Pdia2 (Protein disulfide-isomerase A2), Mus musculus

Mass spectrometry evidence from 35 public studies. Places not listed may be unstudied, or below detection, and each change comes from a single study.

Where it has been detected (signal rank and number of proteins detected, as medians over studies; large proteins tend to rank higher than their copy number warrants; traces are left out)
* pancreas; no. 12 of 1800 (6 studies, 7 to 29)
* gastric epithelial cells; no. 87 of 4400 (1 study)
* stomach; no. 140 of 7700 (3 studies, 89 to 610)
* pancreatic islets; no. 140 of 5700 (6 studies, 53 to 1400)
* intestinal juice; no. 82 of 360 (1 study)
* Paneth cells (Mus musculus with Salmonella enterica); no. 420 of 4600 (1 study)
* Paneth cells; no. 470 of 4600 (1 study)
* intestine; no. 800 of 6000 (4 studies, 56 to 2600)
* spleen; no. 1300 of 7500 (7 studies, 1000 to 3800)
* jejunum; no. 1500 of 7600 (2 studies)
* primary myoblasts; no. 1400 of 6000 (1 study)
* reticulocytes; no. 1300 of 1900 (1 study)
* kidney; no. 2900 of 8200 (3 studies, 340 to 3700)
* small intestine; no. 2700 of 6900 (1 study)
* small intestine epithelium; no. 3100 of 4900 (1 study)
* pancreatic epithelial cells; no. 3300 of 5400 (1 study)

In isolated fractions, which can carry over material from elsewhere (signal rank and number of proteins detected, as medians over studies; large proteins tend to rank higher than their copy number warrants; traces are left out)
* pancreas, peptide fraction (molecular weight cut-off filtrate); no. 48 of 510 (1 study)
* small intestine, extracellular vesicles; no. 140 of 900 (1 study)
* pancreas, soluble fraction; no. 390 of 4000 (1 study)
* spleen, integral membranes; no. 360 of 2200 (1 study)
* heart, decellularized extracellular matrix; no. 500 of 2600 (1 study)

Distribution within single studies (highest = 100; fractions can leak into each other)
* liver 100, kidney 16, brain 13
* stomach 100, spleen 1, bone marrow 1

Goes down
* 4 weeks vs 1 week of age, in kidney of C57BL/6J mice: quantified only in 1 week (n=10)
* beta-cell Atg7 knockout vs littermate control, in islets of Langerhans from young adult mice: 2.4× (n=3)
* 4 weeks vs 1 week of age, in spleen of C57BL/6J mice: 2.5× (n=10)

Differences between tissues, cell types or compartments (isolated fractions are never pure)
* liver vs brain, in Mus musculus: 7.6× higher (n=2)